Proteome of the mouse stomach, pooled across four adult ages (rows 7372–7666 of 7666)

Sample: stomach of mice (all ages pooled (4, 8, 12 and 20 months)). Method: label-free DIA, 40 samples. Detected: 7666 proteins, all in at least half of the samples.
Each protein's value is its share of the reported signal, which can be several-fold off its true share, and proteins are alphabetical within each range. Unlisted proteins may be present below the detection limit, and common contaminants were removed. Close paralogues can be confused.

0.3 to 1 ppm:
Symbol,Name
2410002F23Rik,RIKEN cDNA 2410002F23 gene
8030462N17Rik,RIKEN cDNA 8030462N17 gene
9130409I23Rik,Sphingolipid 4-desaturase
Aatf,Protein AATF
Abca7,ATP-binding cassette sub-family A member 7
Abhd17c,Alpha/beta hydrolase domain-containing protein 17C
Acd,Adrenocortical dysplasia protein
Acss3,"Acyl-CoA synthetase short-chain family member 3, mitochondrial"
Actg2,"Actin, gamma-enteric smooth muscle"
Actn3,Alpha-actinin-3
Adgre1,Adhesion G protein-coupled receptor E1
Adgrf5,Adhesion G protein-coupled receptor F5
Afg2b,ATPase family gene 2 protein homolog B
Akt3,RAC-gamma serine/threonine-protein kinase
Alkbh7,"Alpha-ketoglutarate-dependent dioxygenase alkB homolog 7, mitochondrial"
Amotl2,Angiomotin-like protein 2
Ankrd52,Serine/threonine-protein phosphatase 6 regulatory ankyrin repeat subunit C
Aox1,Aldehyde oxidase 1
Ap1ar,AP1AR
Ap1s2,AP-1 complex subunit sigma-2
Ap4b1,AP-4 complex subunit beta-1
Apbb2,Amyloid beta precursor protein binding family B member 2
Apcs,Serum amyloid P-component
Arap2,"Arf-GAP with Rho-GAP domain, ANK repeat and PH domain-containing protein 2"
Arhgef37,Rho guanine nucleotide exchange factor 37
Arl6ip4,ADP-ribosylation factor-like protein 6-interacting protein 4
Armt1,Damage-control phosphatase ARMT1
Atad2,ATPase family AAA domain-containing protein 2
Atg101,Autophagy-related protein 101
Atg9a,Autophagy-related protein 9A
Atp11a,Phospholipid-transporting ATPase IH
Bag4,BAG family molecular chaperone regulator 4
Banp,Protein BANP
Baz1a,Bromodomain adjacent to zinc finger domain protein 1A
Bmal1,Basic helix-loop-helix ARNT-like protein 1
Bnip3l,BCL2/adenovirus E1B 19 kDa protein-interacting protein 3-like
Brd7,Bromodomain-containing protein 7
Brpf3,Bromodomain and PHD finger-containing protein 3
Bud23,18S rRNA (guanine-N(7))-methyltransferase
C1qtnf3,Complement C1q tumor necrosis factor-related protein 3
Cacnb2,Voltage-dependent L-type calcium channel subunit beta-2
Camlg,Guided entry of tail-anchored proteins factor CAMLG
Camp,Cathelicidin antimicrobial peptide
Casd1,N-acetylneuraminate (7)9-O-acetyltransferase
Ccdc12,Coiled-coil domain-containing protein 12
Ccdc69,Coiled-coil domain-containing protein 69
Ccnl1,Cyclin-L1
Cdh6,Cadherin-6
Cdk12,Cyclin-dependent kinase 12
Cfap298,Cilia- and flagella-associated protein 298
Chn2,Chimaerin
Chpf2,Hexosyltransferase
Cldn7,Claudin-7
Cnksr2,Connector enhancer of kinase suppressor of ras 2
Cpeb3,Cytoplasmic polyadenylation element-binding protein 3
Cpt1c,Palmitoyl thioesterase CPT1C
Cstf2t,Cleavage stimulation factor subunit 2 tau variant
Cym,Chymosin
Cyp4f3,Cytochrome P450 4F3
Cyth1,Cytohesin-1
Dcp1b,mRNA-decapping enzyme 1B
Dipk2a,Divergent protein kinase domain 2A
Dock10,Dedicator of cytokinesis protein 10
Dolk,Dolichol kinase
Dop1a,Protein DOP1A
Dpp6,A-type potassium channel modulatory protein DPP6
Dqx1,ATP-dependent RNA helicase homolog DQX1
Dstyk,Dual serine/threonine and tyrosine protein kinase
Dtx2,Probable E3 ubiquitin-protein ligase DTX2
Dync2h1,Cytoplasmic dynein 2 heavy chain 1
Elavl2/Elavl3/Elavl4,ELAV-like protein 2
Entpd7,Ectonucleoside triphosphate diphosphohydrolase 7
Ep400,E1A-binding protein p400
Epha2,Ephrin type-A receptor 2
Fads2b,Fatty acid desaturase 2-like protein FADS2B
Fam234b,Protein FAM234B
Fam76a,Protein FAM76A
Fam83e,Protein FAM83E
Fas,Tumor necrosis factor receptor superfamily member 6
Fbln7,Fibulin-7
Fbxl18,F-box and leucine-rich repeat protein 18
Fgd2,"FYVE, RhoGEF and PH domain-containing protein 2"
Fibin,Fin bud initiation factor homolog
Fyn,Tyrosine-protein kinase Fyn
Fzd7,Frizzled-7
Gbp5,Guanylate-binding protein 5
Gga3,ADP-ribosylation factor-binding protein GGA3
Ggta1,"N-acetyllactosaminide alpha-1,3-galactosyltransferase"
Gpalpp1,GPALPP motifs-containing protein 1
Grap2,GRB2-related adaptor protein 2
Gse1,Genetic suppressor element 1
Gtf2a2,Transcription initiation factor IIA subunit 2
Haghl,Hydroxyacylglutathione hydrolase-like protein
Hdac8,Histone deacetylase 8
Hps3,BLOC-2 complex member HPS3
Ift140,Intraflagellar transport protein 140 homolog
Ift81,Intraflagellar transport protein 81 homolog
Ighv1-54,Immunoglobulin heavy variable V1-54
Irf5,Interferon regulatory factor 5
Irs2,Insulin receptor substrate 2
Itfg2,KICSTOR complex protein ITFG2
Itpka,Inositol-trisphosphate 3-kinase A
Junb,Transcription factor JunB
Kank4,KN motif and ankyrin repeat domain-containing protein 4
Kansl3,KAT8 regulatory NSL complex subunit 3
Kctd15,BTB/POZ domain-containing protein KCTD15
Kif3a,Kinesin-like protein KIF3A
Kifc1,Kinesin-like protein KIFC1
Klhl20,Kelch-like protein 20
Klhl41,Kelch-like protein 41
Leng8,Leukocyte receptor cluster member 8 homolog
Lmbrd1,Lysosomal cobalamin transport escort protein LMBD1
Lrrc75a,Leucine-rich repeat-containing protein 75A
Lrrn4,Leucine-rich repeat neuronal protein 4
Lvrn,Aminopeptidase
Lyst,Lysosomal-trafficking regulator
Mab21l4,Protein mab-21-like 4
Map4k2,Mitogen-activated protein kinase kinase kinase kinase 2
Map7d2,MAP7 domain-containing protein 2
Mau2,MAU2 chromatid cohesion factor homolog
Mcl1,Induced myeloid leukemia cell differentiation protein Mcl-1 homolog
Mcub,"Calcium uniporter regulatory subunit MCUb, mitochondrial"
Med27,Mediator of RNA polymerase II transcription subunit 27
Med31,Mediator of RNA polymerase II transcription subunit 31
Med6,Mediator of RNA polymerase II transcription subunit 6
Mettl3,N(6)-adenosine-methyltransferase catalytic subunit METTL3
Mfsd3,Major facilitator superfamily domain-containing protein 3
Mib2,E3 ubiquitin-protein ligase MIB2
Mief2,Mitochondrial dynamics protein MID49
Moxd1,DBH-like monooxygenase protein 1
Mtarc1,Mitochondrial amidoxime-reducing component 1
Mtg2,Mitochondrial ribosome-associated GTPase 2
Mvb12b,Multivesicular body subunit 12B
Myl4,Myosin light chain 4
Myo15b,Myosin XVB
Myorg,Myogenesis-regulating glycosidase
Mzt2,Mitotic-spindle organizing protein 2
Nav1,Neuron navigator 1
Necab1,N-terminal EF-hand calcium-binding protein 1
Nfatc1,"Nuclear factor of activated T-cells, cytoplasmic 1"
Nhej1,Non-homologous end-joining factor 1
Nhsl2,NHS-like protein 2
Nom1,Nucleolar MIF4G domain-containing protein 1
Nopchap1,NOP protein chaperone 1
Notch1,Neurogenic locus notch homolog protein 1
Nsd1,"Histone-lysine N-methyltransferase, H3 lysine-36 specific"
Nsd3,Histone-lysine N-methyltransferase NSD3
Nt5dc2,5'-nucleotidase domain-containing 2
Ntn1,Netrin-1
Numbl,Numb-like protein
Opcml,Opioid-binding protein/cell adhesion molecule-like
Osbpl7,Oxysterol-binding protein
Otulinl,Inactive ubiquitin thioesterase OTULINL
Pacc1,Proton-activated chloride channel
Paip2b,Polyadenylate-binding protein-interacting protein 2B
Palmd,Palmdelphin
Pear1,Platelet endothelial aggregation receptor 1
Pias2,E3 SUMO-protein ligase PIAS2
Piezo1,Piezo-type mechanosensitive ion channel component 1
Pik3ap1,Phosphoinositide 3-kinase adapter protein 1
Pla2g12b,Group XIIB secretory phospholipase A2-like protein
Plaur,Urokinase plasminogen activator surface receptor
Plekhm2,Pleckstrin homology domain-containing family M member 2
Plxna1,Plexin-A1
Poll,DNA polymerase lambda
Polr1h,DNA-directed RNA polymerase I subunit RPA12
Prim2,DNA primase large subunit
Prmt9,Protein arginine N-methyltransferase 9
Ptar1,Protein prenyltransferase alpha subunit repeat-containing 1
Ptpn14,Tyrosine-protein phosphatase non-receptor type 14
Ptprj,Receptor-type tyrosine-protein phosphatase eta
Rb1,Retinoblastoma-associated protein
Rbm12b1,RNA-binding protein 12B-A
Rbmx2,"RNA-binding motif protein, X-linked 2"
Rgs12,Regulator of G-protein signaling 12
Rhoq,Rho-related GTP-binding protein RhoQ
Ripk2,Receptor-interacting serine/threonine-protein kinase 2
Rnasel,2-5A-dependent ribonuclease
Rpain,RPA-interacting protein
Rps19bp1,Active regulator of SIRT1
Rreb1,Ras-responsive element-binding protein 1
Rspry1,RING finger and SPRY domain-containing protein 1
Rtkn,Rhotekin
Ryr2,Ryanodine receptor 2
Sc5d,Lathosterol oxidase
Scarf1,Scavenger receptor class F member 1
Selenbp2,Selenium-binding protein 2
Selp,P-selectin
Senp7,Sentrin-specific protease 7
Setdb1,Histone-lysine N-methyltransferase SETDB1
Sh3bp4,SH3 domain-binding protein 4
Sh3tc1,SH3 domain and tetratricopeptide repeats 1
Sharpin,Sharpin
Shfl,Shiftless antiviral inhibitor of ribosomal frameshifting protein homolog
Shisa4,Protein shisa-4
Sipa1l1,Signal-induced proliferation-associated 1-like protein 1
Slc15a1,Solute carrier family 15 member 1
Slc27a3,Long-chain fatty acid transport protein 3
Slc27a6,Long-chain fatty acid transport protein 6
Slc2a13,Proton myo-inositol cotransporter
Slc36a1,Proton-coupled amino acid transporter 1
Slc39a14,Metal cation symporter ZIP14
Slc4a10,Sodium-driven chloride bicarbonate exchanger
Slc7a6,Y+L amino acid transporter 2
Slc7a7,Y+L amino acid transporter 1
Slc9a3,Sodium/hydrogen exchanger 3
Slurp1,Secreted Ly-6/uPAR-related protein 1
Smap,Small acidic protein
Smoc2,SPARC-related modular calcium-binding protein 2
Snx25,Sorting nexin-25
Soat2,Sterol O-acyltransferase 2
Spin1,Spindlin-1
Spp1,Osteopontin
Srfbp1,Serum response factor-binding protein 1
Srpk2,SRSF protein kinase 2
Ssbp2,Single-stranded DNA-binding protein 2
Stk10,Serine/threonine-protein kinase 10
Styk1,Tyrosine-protein kinase STYK1
Syde1,Rho GTPase-activating protein SYDE1
Taf2,Transcription initiation factor TFIID subunit 2
Tarbp1,tRNA (guanosine(18)-2'-O)-methyltransferase TARBP1
Tbc1d7,TBC1 domain family member 7
Tenm3,Teneurin-3
Tfdp1,Transcription factor Dp-1
Tie1,Tyrosine-protein kinase receptor Tie-1
Tmc4,Voltage-gated chloride channel TMC4
Tmc6,Transmembrane channel-like protein 6
Tmem134,Transmembrane protein 134
Tmem164,Transmembrane protein 164
Tnfrsf18,Tumor necrosis factor receptor superfamily member 18
Tor4a,Torsin-4A
Trit1,tRNA dimethylallyltransferase
Trpc4ap,Short transient receptor potential channel 4-associated protein
Ttc33,Tetratricopeptide repeat protein 33
Ttyh3,Protein tweety homolog 3
Tut4,Terminal uridylyltransferase 4
Ubash3b,Ubiquitin-associated and SH3 domain-containing protein B
Ube2q1,Ubiquitin-conjugating enzyme E2 Q1
Ulk1,Serine/threonine-protein kinase ULK1
Unc119,Protein unc-119 homolog A
Vamp1,Vesicle-associated membrane protein 1
Vasn,Vasorin
Vma12,Vacuolar ATPase assembly protein VMA12
Vps54,Vacuolar protein sorting-associated protein 54
Wasf3,Actin-binding protein WASF3
Wdr20,WD repeat-containing protein 20
Wdr73,Integrator complex assembly factor WDR73
Wdr83,WD repeat domain-containing protein 83
Wfdc2,WAP four-disulfide core domain protein 2
Xpo6,Exportin-6
Zdhhc21,Palmitoyltransferase ZDHHC21
Zdhhc9,Palmitoyltransferase ZDHHC9
Zfand5,AN1-type zinc finger protein 5
Zfyve27,Protrudin
Zkscan1,Zinc finger protein with KRAB and SCAN domains 1
Zmym3,Zinc finger MYM-type protein 3
Zmynd11,Zinc finger MYND domain-containing protein 11
Znf24,Zinc finger protein 24
Znf346,Zinc finger protein 346

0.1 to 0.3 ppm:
Gene,Description
Arv1,Protein ARV1
Asb13,Ankyrin repeat and SOCS box protein 13
B4galt3,"Beta-1,4-galactosyltransferase 3"
Bcl2l11,Bcl-2-like protein 11
Camkk1,Calcium/calmodulin-dependent protein kinase kinase 1
Clca2,Calcium-activated chloride channel regulator 2
Cript,Cysteine-rich PDZ-binding protein
Drosha,Ribonuclease 3
Eya3,Protein phosphatase EYA3
Frs2,Fibroblast growth factor receptor substrate 2
Fundc1,FUN14 domain-containing protein 1
Gpatch8,G patch domain-containing protein 8
Hsd3b7,3 beta-hydroxysteroid dehydrogenase type 7
Idnk,Probable gluconokinase
Ighmbp2,DNA-binding protein SMUBP-2
Ighv2-5,Immunoglobulin heavy variable 2-5
Ighv2-9,Immunoglobulin heavy variable 2-9
Lox,Protein-lysine 6-oxidase
Lrrc25,Leucine-rich repeat-containing protein 25
Osmr,Oncostatin-M-specific receptor subunit beta
Prex1,"Phosphatidylinositol 3,4,5-trisphosphate-dependent Rac exchanger 1 protein"
Ptpn7,Tyrosine-protein phosphatase non-receptor type 7
R3hdm1,R3H domain-containing 1
Sp3,Transcription factor Sp3
Tek,Angiopoietin-1 receptor
Tenm1,Teneurin-1
Tlcd4,TLC domain-containing protein 4
Tm2d2,TM2 domain-containing protein 2
Ube3b,Ubiquitin-protein ligase E3B
Urm1,Ubiquitin-related modifier 1

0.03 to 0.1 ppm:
Symbol,Protein
Cmklr1,Chemerin-like receptor 1
Ctso,Cathepsin O
Pkia,cAMP-dependent protein kinase inhibitor alpha
Thap12,52 kDa repressor of the inhibitor of the protein kinase
Tnfrsf1b,Tumor necrosis factor receptor superfamily member 1B
Vangl2,Vang-like protein 2